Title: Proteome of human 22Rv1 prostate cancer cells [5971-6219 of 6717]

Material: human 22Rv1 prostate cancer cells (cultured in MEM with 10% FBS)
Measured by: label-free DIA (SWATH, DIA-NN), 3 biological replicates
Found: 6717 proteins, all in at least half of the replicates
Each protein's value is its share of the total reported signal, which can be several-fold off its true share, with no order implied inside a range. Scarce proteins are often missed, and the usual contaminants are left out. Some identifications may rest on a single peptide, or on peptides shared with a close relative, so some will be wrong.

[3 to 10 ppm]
ABCC4 – ATP-binding cassette sub-family C member 4 [O15439]
ABCD1 – ATP-binding cassette sub-family D member 1 [P33897]
ACTR5 – Actin-related protein 5 [Q9H9F9]
ACTR6 – Actin-related protein 6 [Q9GZN1]
ADH1C – Alcohol dehydrogenase 1C [P00326]
AFTPH – Aftiphilin [Q6ULP2]
ALAS1 – 5-aminolevulinate synthase, non-specific, mitochondrial [P13196]
ALG13 – UDP-N-acetylglucosamine transferase subunit ALG13 [Q9NP73]
AMPD1 – AMP deaminase 1 [P23109]
ANKRD50 – Ankyrin repeat domain-containing protein 50 [Q9ULJ7]
AP5Z1 – AP-5 complex subunit zeta-1 [O43299]
APOE – Apolipoprotein E [P02649]
ARHGEF6 – Rho guanine nucleotide exchange factor 6 [Q15052]
ARR3 – Arrestin-C [P36575]
ATG13 – Autophagy-related protein 13 [O75143]
ATG2B – Autophagy-related protein 2 homolog B [Q96BY7]
ATL1 – Atlastin-1 [Q8WXF7]
BAP1 – Ubiquitin carboxyl-terminal hydrolase BAP1 [Q92560]
BAZ2A – Bromodomain adjacent to zinc finger domain protein 2A [Q9UIF9]
BBS2 – BBSome complex member BBS2 [Q9BXC9]
BCL9L – B-cell CLL/lymphoma 9-like protein [Q86UU0]
BIN1 – Myc box-dependent-interacting protein 1 [O00499]
BIN3 – Bridging integrator 3 [Q9NQY0]
BLOC1S6 – Biogenesis of lysosome-related organelles complex 1 subunit 6 [Q9UL45]
BPTF – Nucleosome-remodeling factor subunit BPTF [Q12830]
BRF1 – Transcription factor IIIB 90 kDa subunit [Q92994]
C19orf12 – Protein C19orf12 [Q9NSK7]
C2orf76 – UPF0538 protein C2orf76 [Q3KRA6]
C3orf38 – Uncharacterized protein C3orf38 [Q5JPI3]
C4orf33 – UPF0462 protein C4orf33 [Q8N1A6]
CALCOCO2 – Calcium-binding and coiled-coil domain-containing protein 2 [Q13137]
CAMSAP1 – Calmodulin-regulated spectrin-associated protein 1 [Q5T5Y3]
CCNDBP1 – Cyclin-D1-binding protein 1 [O95273]
CCNH – Cyclin-H [P51946]
CDK5RAP2 – CDK5 regulatory subunit-associated protein 2 [Q96SN8]
CDKN1C – Cyclin-dependent kinase inhibitor 1C [P49918]
CEMIP2 – Cell surface hyaluronidase CEMIP2 [Q9UHN6]
CHSY1 – Chondroitin sulfate synthase 1 [Q86X52]
CIC – Protein capicua homolog [Q96RK0]
CIR1 – Corepressor interacting with RBPJ 1 [Q86X95]
CLN3 – Battenin [Q13286]
CMTM4 – CKLF-like MARVEL transmembrane domain-containing protein 4 [Q8IZR5]
COL6A1 – Collagen alpha-1(VI) chain [P12109]
CPS1 – Carbamoyl-phosphate synthase [ammonia], mitochondrial [P31327]
CRABP1 – Cellular retinoic acid-binding protein 1 [P29762]
CRYBG1 – Beta/gamma crystallin domain-containing protein 1 [Q9Y4K1]
DCAF5 – DDB1- and CUL4-associated factor 5 [Q96JK2]
DICER1 – Endoribonuclease Dicer [Q9UPY3]
DLG5 – Disks large homolog 5 [Q8TDM6]
DMAC1 – Distal membrane-arm assembly complex protein 1 [Q96GE9]
DNAJC30 – DnaJ homolog subfamily C member 30, mitochondrial [Q96LL9]
DNMBP – Dynamin-binding protein [Q6XZF7]
DOCK6 – Dedicator of cytokinesis protein 6 [Q96HP0]
DTWD2 – tRNA-uridine aminocarboxypropyltransferase 2 [Q8NBA8]
DYNC2LI1 – Cytoplasmic dynein 2 light intermediate chain 1 [Q8TCX1]
EEF1AKMT2 – EEF1A lysine methyltransferase 2 [Q5JPI9]
EEPD1 – Endonuclease/exonuclease/phosphatase family domain-containing protein 1 [Q7L9B9]
EHF – ETS homologous factor [Q9NZC4]
EPG5 – Ectopic P granules protein 5 homolog [Q9HCE0]
FAM111A – Serine protease FAM111A [Q96PZ2]
FAM118A – Protein FAM118A [Q9NWS6]
FAM118B – Protein FAM118B [Q9BPY3]
FAM3A – Protein FAM3A [P98173]
FAM86C2P/FAM86B2/FAM86B1/… – Putative protein FAM86C2P [A6NEL3]
FARP2 – FERM, ARHGEF and pleckstrin domain-containing protein 2 [O94887]
FASTKD1 – FAST kinase domain-containing protein 1, mitochondrial [Q53R41]
FBLN1 – Fibulin-1 [P23142]
FBXO38 – F-box only protein 38 [Q6PIJ6]
FCGRT – IgG receptor FcRn large subunit p51 [P55899]
FGD4 – FYVE, RhoGEF and PH domain-containing protein 4 [Q96M96]
FHIP2B – FHF complex subunit HOOK-interacting protein 2B [Q86V87]
FIG4 – Polyphosphoinositide phosphatase [Q92562]
FPGT – Fucose-1-phosphate guanylyltransferase [O14772]
FTSJ1 – tRNA (cytidine(32)/guanosine(34)-2'-O)-methyltransferase [Q9UET6]
GALC – Galactocerebrosidase [P54803]
GALNT12 – Polypeptide N-acetylgalactosaminyltransferase 12 [Q8IXK2]
GLIPR2 – Golgi-associated plant pathogenesis-related protein 1 [Q9H4G4]
GNG12 – Guanine nucleotide-binding protein G(I)/G(S)/G(O) subunit gamma-12 [Q9UBI6]
GPR180 – Integral membrane protein GPR180 [Q86V85]
GRB10 – Growth factor receptor-bound protein 10 [Q13322]
GSTA4 – Glutathione S-transferase A4 [O15217]
HAUS2 – HAUS augmin-like complex subunit 2 [Q9NVX0]
HDGFL3 – Hepatoma-derived growth factor-related protein 3 [Q9Y3E1]
HECA – Headcase protein homolog [Q9UBI9]
HECTD4 – Probable E3 ubiquitin-protein ligase HECTD4 [Q9Y4D8]
HERC3 – Probable E3 ubiquitin-protein ligase HERC3 [Q15034]
HGFAC – Hepatocyte growth factor activator serine protease [Q04756]
HOMER1 – Homer protein homolog 1 [Q86YM7]
HYPK – Huntingtin-interacting protein K [Q9NX55]
IFI30 – Gamma-interferon-inducible lysosomal thiol reductase [P13284]
IFRD2 – Interferon-related developmental regulator 2 [Q12894]
IFT70A – Intraflagellar transport protein 70A [Q86WT1]
ILRUN – Protein ILRUN [Q9H6K1]
INO80 – Chromatin-remodeling ATPase INO80 [Q9ULG1]
INPP5B – Type II inositol 1,4,5-trisphosphate 5-phosphatase [P32019]
ISG20L2 – Interferon-stimulated 20 kDa exonuclease-like 2 [Q9H9L3]
JMY – Junction-mediating and -regulatory protein [Q8N9B5]
KANSL3 – KAT8 regulatory NSL complex subunit 3 [Q9P2N6]
KATNAL1 – Katanin p60 ATPase-containing subunit A-like 1 [Q9BW62]
KBTBD7 – Kelch repeat and BTB domain-containing protein 7 [Q8WVZ9]
KCTD21 – BTB/POZ domain-containing protein KCTD21 [Q4G0X4]
KDELR3 – ER lumen protein-retaining receptor 3 [O43731]
KDM1B – Lysine-specific histone demethylase 2 [Q8NB78]
KHDC4 – KH homology domain-containing protein 4 [Q7Z7F0]
KIF20A – Kinesin-like protein KIF20A [O95235]
KLHL22 – Kelch-like protein 22 [Q53GT1]
KRTCAP3 – Keratinocyte-associated protein 3 [Q53RY4]
KXD1 – KxDL motif-containing protein 1 [Q9BQD3]
LENG1 – Leukocyte receptor cluster member 1 [Q96BZ8]
LIPT2 – Octanoyl-[acyl-carrier-protein]:protein N-octanoyltransferase LIPT2, mitochondrial [A6NK58]
LRP10 – Low-density lipoprotein receptor-related protein 10 [Q7Z4F1]
LRRC8E – Volume-regulated anion channel subunit LRRC8E [Q6NSJ5]
MAD2L1BP – MAD2L1-binding protein [Q15013]
MADD – MAP kinase-activating death domain protein [Q8WXG6]
MAP4K3 – Mitogen-activated protein kinase kinase kinase kinase 3 [Q8IVH8]
MAP7D1 – MAP7 domain-containing protein 1 [Q3KQU3]
MAST3 – Microtubule-associated serine/threonine-protein kinase 3 [O60307]
MAST4 – Microtubule-associated serine/threonine-protein kinase 4 [O15021]
MBD4 – Methyl-CpG-binding domain protein 4 [O95243]
MCOLN1 – Mucolipin-1 [Q9GZU1]
METTL21A – Protein N-lysine methyltransferase METTL21A [Q8WXB1]
MGLL – Monoglyceride lipase [Q99685]
MICAL1 – [F-actin]-monooxygenase MICAL1 [Q8TDZ2]
MICAL3 – [F-actin]-monooxygenase MICAL3 [Q7RTP6]
MID1IP1 – Mid1-interacting protein 1 [Q9NPA3]
MOCOS – Molybdenum cofactor sulfurase [Q96EN8]
MSANTD2 – Myb/SANT-like DNA-binding domain-containing protein 2 [Q6P1R3]
MT-ATP8 – ATP synthase F(0) complex subunit 8 [P03928]
MTMR12 – Myotubularin-related protein 12 [Q9C0I1]
MTMR14 – Phosphatidylinositol-3,5-bisphosphate 3-phosphatase MTMR14 [Q8NCE2]
MTMR3 – Phosphatidylinositol-3,5-bisphosphate 3-phosphatase MTMR3 [Q13615]
MYL1/MYL3 – Myosin light chain 1/3, skeletal muscle isoform [P05976]
NAV1 – Neuron navigator 1 [Q8NEY1]
NCS1 – Neuronal calcium sensor 1 [P62166]
NDUFB7 – NADH dehydrogenase [ubiquinone] 1 beta subcomplex subunit 7 [P17568]
NFRKB – Nuclear factor related to kappa-B-binding protein [Q6P4R8]
NPRL3 – GATOR1 complex protein NPRL3 [Q12980]
NSMCE4A – Non-structural maintenance of chromosomes element 4 homolog A [Q9NXX6]
NUDT18 – 8-oxo-dGDP phosphatase NUDT18 [Q6ZVK8]
NUSAP1 – Nucleolar and spindle-associated protein 1 [Q9BXS6]
OGFOD3 – 2-oxoglutarate and iron-dependent oxygenase domain-containing protein 3 [Q6PK18]
OSBPL10 – Oxysterol-binding protein-related protein 10 [Q9BXB5]
OXNAD1 – Oxidoreductase NAD-binding domain-containing protein 1 [Q96HP4]
PACS2 – Phosphofurin acidic cluster sorting protein 2 [Q86VP3]
PALMD – Palmdelphin [Q9NP74]
PANX1 – Pannexin-1 [Q96RD7]
PARP4 – Protein mono-ADP-ribosyltransferase PARP4 [Q9UKK3]
PBX2 – Pre-B-cell leukemia transcription factor 2 [P40425]
PEDS1 – Plasmanylethanolamine desaturase 1 [A5PLL7]
PHF23 – PHD finger protein 23 [Q9BUL5]
PHIP – PH-interacting protein [Q8WWQ0]
PIK3CA – Phosphatidylinositol 4,5-bisphosphate 3-kinase catalytic subunit alpha isoform [P42336]
PINX1 – PIN2/TERF1-interacting telomerase inhibitor 1 [Q96BK5]
PIP4P2 – Type 2 phosphatidylinositol 4,5-bisphosphate 4-phosphatase [Q8N4L2]
PLA2G15 – Lysosomal phospholipase A and acyltransferase [Q8NCC3]
PLOD2 – Procollagen-lysine,2-oxoglutarate 5-dioxygenase 2 [O00469]
PLXNA2 – Plexin-A2 [O75051]
PMM1 – Phosphomannomutase 1 [Q92871]
POGLUT2 – Protein O-glucosyltransferase 2 [Q6UW63]
POLG2 – DNA polymerase subunit gamma-2 [Q9UHN1]
POLR2M – DNA-directed RNA polymerase II subunit GRINL1A [P0CAP2]
PRKCZ – Protein kinase C zeta type [Q05513]
PRKG1 – cGMP-dependent protein kinase 1 [Q13976]
PRSS8 – Prostasin [Q16651]
PSMC3IP – Homologous-pairing protein 2 homolog [Q9P2W1]
PTPRG – Receptor-type tyrosine-protein phosphatase gamma [P23470]
PUSL1 – tRNA pseudouridine synthase-like 1 [Q8N0Z8]
PXDC1 – PX domain-containing protein 1 [Q5TGL8]
PYGM – Glycogen phosphorylase, muscle form [P11217]
RABEP2 – Rab GTPase-binding effector protein 2 [Q9H5N1]
RAC2 – Ras-related C3 botulinum toxin substrate 2 [P15153]
RAD51C – DNA repair protein RAD51 homolog 3 [O43502]
RAP1GAP2 – Rap1 GTPase-activating protein 2 [Q684P5]
RAPH1 – Ras-associated and pleckstrin homology domains-containing protein 1 [Q70E73]
RBCK1 – RanBP-type and C3HC4-type zinc finger-containing protein 1 [Q9BYM8]
RBM24 – RNA-binding protein 24 [Q9BX46]
RBM45 – RNA-binding protein 45 [Q8IUH3]
RBSN – Rabenosyn-5 [Q9H1K0]
REPS2 – RalBP1-associated Eps domain-containing protein 2 [Q8NFH8]
RGL2 – Ral guanine nucleotide dissociation stimulator-like 2 [O15211]
RHOF – Rho-related GTP-binding protein RhoF [Q9HBH0]
RNF170 – E3 ubiquitin-protein ligase RNF170 [Q96K19]
RPAP2 – Putative RNA polymerase II subunit B1 CTD phosphatase RPAP2 [Q8IXW5]
RREB1 – Ras-responsive element-binding protein 1 [Q92766]
RXRA – Retinoic acid receptor RXR-alpha [P19793]
SAMD4B – Protein Smaug homolog 2 [Q5PRF9]
SAMD8 – Sphingomyelin synthase-related protein 1 [Q96LT4]
SCAI – Protein SCAI [Q8N9R8]
SCEL – Sciellin [O95171]
SDCBP – Syntenin-1 [O00560]
SERPINB7 – Serpin B7 [O75635]
SERPINB8 – Serpin B8 [P50452]
SH3BP4 – SH3 domain-binding protein 4 [Q9P0V3]
SHARPIN – Sharpin [Q9H0F6]
SLC15A4 – Solute carrier family 15 member 4 [Q8N697]
SLC26A11 – Sodium-independent sulfate anion transporter [Q86WA9]
SLC35A3 – UDP-N-acetylglucosamine transporter [Q9Y2D2]
SLC43A3 – Equilibrative nucleobase transporter 1 [Q8NBI5]
SLC49A4 – Solute carrier family 49 member 4 [Q96SL1]
SLC50A1 – Sugar transporter SWEET1 [Q9BRV3]
SLU7 – Pre-mRNA-splicing factor SLU7 [O95391]
SMAD3 – Mothers against decapentaplegic homolog 3 [P84022]
SMC6 – Structural maintenance of chromosomes protein 6 [Q96SB8]
SNAP47 – Synaptosomal-associated protein 47 [Q5SQN1]
SNIP1 – Smad nuclear-interacting protein 1 [Q8TAD8]
SNX11 – Sorting nexin-11 [Q9Y5W9]
SNX14 – Sorting nexin-14 [Q9Y5W7]
SPTLC3 – Serine palmitoyltransferase 3 [Q9NUV7]
ST3GAL4 – CMP-N-acetylneuraminate-beta-galactosamide-alpha-2,3-sialyltransferase 4 [Q11206]
STIM2 – Stromal interaction molecule 2 [Q9P246]
STK10 – Serine/threonine-protein kinase 10 [O94804]
STMN3 – Stathmin-3 [Q9NZ72]
SZRD1 – SUZ RNA-binding domain-containing [Q7Z422]
TACSTD2 – Tumor-associated calcium signal transducer 2 [P09758]
TADA2A – Transcriptional adapter 2-alpha [O75478]
TADA2B – Transcriptional adapter 2-beta [Q86TJ2]
TAF8 – Transcription initiation factor TFIID subunit 8 [Q7Z7C8]
TARS3 – Threonine--tRNA ligase 2, cytoplasmic [A2RTX5]
TBC1D8B – TBC1 domain family member 8B [Q0IIM8]
TBL1X – F-box-like/WD repeat-containing protein TBL1X [O60907]
TCTN3 – Tectonic-3 [Q6NUS6]
TDRD7 – Tudor domain-containing protein 7 [Q8NHU6]
TEX2 – Testis-expressed protein 2 [Q8IWB9]
TGOLN2 – Trans-Golgi network integral membrane protein 2 [O43493]
THG1L – Probable tRNA(His) guanylyltransferase [Q9NWX6]
TJAP1 – Tight junction-associated protein 1 [Q5JTD0]
TLCD4 – TLC domain-containing protein 4 [Q96MV1]
TLE5 – TLE family member 5 [Q08117]
TLK1 – Serine/threonine-protein kinase tousled-like 1 [Q9UKI8]
TMEM222 – Transmembrane protein 222 [Q9H0R3]
TMEM259 – Membralin [Q4ZIN3]
TMOD2 – Tropomodulin-2 [Q9NZR1]
TRAPPC14 – Trafficking protein particle complex subunit 14 [Q8WVR3]
TRIM4 – E3 ubiquitin-protein ligase TRIM4 [Q9C037]
TRIT1 – tRNA dimethylallyltransferase [Q9H3H1]
TRNAU1AP – tRNA selenocysteine 1-associated protein 1 [Q9NX07]
TTC21B – Tetratricopeptide repeat protein 21B [Q7Z4L5]
UBE2J2 – Ubiquitin-conjugating enzyme E2 J2 [Q8N2K1]
UBL3 – Ubiquitin-like protein 3 [O95164]
USP11 – Ubiquitin carboxyl-terminal hydrolase 11 [P51784]
USP28 – Ubiquitin carboxyl-terminal hydrolase 28 [Q96RU2]
UVSSA – UV-stimulated scaffold protein A [Q2YD98]
WDR41 – WD repeat-containing protein 41 [Q9HAD4]
WDR59 – GATOR2 complex protein WDR59 [Q6PJI9]
WFS1 – Wolframin [O76024]
YBEY – Endoribonuclease YbeY [P58557]
ZDHHC21 – Palmitoyltransferase ZDHHC21 [Q8IVQ6]
ZFAND6 – AN1-type zinc finger protein 6 [Q6FIF0]
ZNF397 – Zinc finger protein 397 [Q8NF99]